# Saccharomyces cerevisiae PRE1 – Proteasome subunit beta type-4 [P22141]

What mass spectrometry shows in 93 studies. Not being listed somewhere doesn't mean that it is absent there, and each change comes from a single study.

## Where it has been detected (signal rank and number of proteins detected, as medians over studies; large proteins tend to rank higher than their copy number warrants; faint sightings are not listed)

  meiotic cells: rank 470 of 2600 (1 study)
  cultured cells: rank 750 of 3000 (84 studies, middle half 600 to 890)
  colonies: rank 920 of 2500 (1 study)

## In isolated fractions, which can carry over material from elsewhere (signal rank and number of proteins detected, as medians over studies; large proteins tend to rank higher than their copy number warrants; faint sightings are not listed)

  cultured cells, cytosol: rank 590 of 2600 (1 study)
  cultured cells, soluble fraction: rank 700 of 2700 (1 study)
  cultured cells, mitochondria: rank 1100 of 4100 (1 study)

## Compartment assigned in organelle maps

  proteasome: yeast cells
  proteasome catalytic subunit: yeast cells

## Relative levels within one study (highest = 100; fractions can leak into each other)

  fractions of cultured cells: 100 kDa filter retentate 100, 30 kDa filter retentate 2
  fractions of cultured cells: cytosol 100, 1,000 g pellet 58, 3,000 g pellet 50, 6,000 g pellet 38, down to 24,000 g pellet 24

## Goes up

  tunicamycin (4 h) vs untreated, in rpn4 deletion cells [wild-type Saccharomyces cerevisiae cells grown in SCD medium]: 1.7x (n=4)
  nitrogen limitation (C/N 30) vs carbon limitation [Saccharomyces cerevisiae chemostat cultures at dilution rate 0.2 per hour]: 2.8x (n=2)
  nitrogen limitation (C/N 50) vs carbon limitation [Saccharomyces cerevisiae chemostat cultures at dilution rate 0.2 per hour]: 4.1x (n=2)
  NatB catalytic subunit (naa20) knockout vs wild type, both in synthetic complete medium at 30 °C [BY4741 yeast cells]: 1.6x (n=4)
  Zeocin vs untreated, in wild-type cells [chromatin fraction of alpha-factor G1-arrested Saccharomyces cerevisiae cells]: 1.3x (n=3)
  42 °C for 60 min vs 25 °C, wild type [Saccharomyces cerevisiae cells]: 1.6x (n=3)
  37 °C for 60 min vs 25 °C, Hsf1-depleted Msn2/4-deleted cells [Saccharomyces cerevisiae cells]: 2x (n=3)
  Hsf1 depletion with Msn2/Msn4 deletion vs wild type, at 37 °C for 60 min [Saccharomyces cerevisiae cells]: 1.8x (n=3)
  5 h vs 0 h in sporulation medium [diploid SK1 budding yeast cells]: 1.6x (n=3)
  10 h vs 0 h in sporulation medium [diploid SK1 budding yeast cells]: 2x (n=3)
  desiccated and rehydrated soluble fraction vs total lysate [clarified lysate of Saccharomyces cerevisiae BY4742 cells from log-phase culture]: 1.9x (n=3)
  prior heat shock vs no heat shock, 1 h glucose starvation [haploid Saccharomyces cerevisiae cells grown in SCD medium]: 2.8x (n=4)
  prior heat shock vs no heat shock, 20 h glucose starvation [haploid Saccharomyces cerevisiae cells grown in SCD medium]: 2x (n=4)
  prior heat shock vs no heat shock, 1 h glucose starvation with antimycin A [haploid Saccharomyces cerevisiae cells grown in SCD medium]: 1.8x (n=4)
  37 °C vs 23 °C in wild type [mitochondria isolated from Saccharomyces cerevisiae YPH499 cells]: 1.9x (n=4)

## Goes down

  rpn4 deletion vs wild type, both untreated [wild-type Saccharomyces cerevisiae cells grown in SCD medium]: 1.9x (n=4)

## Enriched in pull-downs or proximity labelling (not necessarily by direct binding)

  eGFP-Atg8 pull-down vs untagged control [anti-GFP pull-downs from rapamycin-treated Saccharomyces cerevisiae cells]: 2.4x (n=4)